== At2g36720 – Acyl-CoA N-acyltransferase with RING/FYVE/PHD-type zinc finger domain in Arabidopsis thaliana ==

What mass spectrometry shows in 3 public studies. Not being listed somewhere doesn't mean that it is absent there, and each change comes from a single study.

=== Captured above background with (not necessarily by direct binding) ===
• SPL-GFP anti-GFP pull-down vs input, in anti-GFP pull-downs from nuclear extracts of induced inflorescences of Arabidopsis thaliana pSPL:SPL-GFP pAP1:AP1-GR ap1 cal plants at 9 days after induction vs nuclear extracts of induced inflorescences of Arabidopsis thaliana pSPL:SPL-GFP pAP1:AP1-GR ap1 cal plants at 9 days after induction: 4.9-fold (n=4)
• histone H2B-TurboID pull-down vs nuclear TurboID-YFP control, in biotin-labelled streptavidin pull-downs from transgenic Arabidopsis thaliana seedlings expressing nuclear TurboID-YFP: 3.6-fold (n=3)
• CHR4 pull-down vs YFP alone, in GFP-trap pull-downs from nuclei of Arabidopsis thaliana shoot tissue: quantified only in CHR4 bait (n=3)
• AP1 pull-down vs YFP alone, in GFP-trap pull-downs from nuclei of Arabidopsis thaliana shoot tissue: quantified only in AP1 bait (n=3)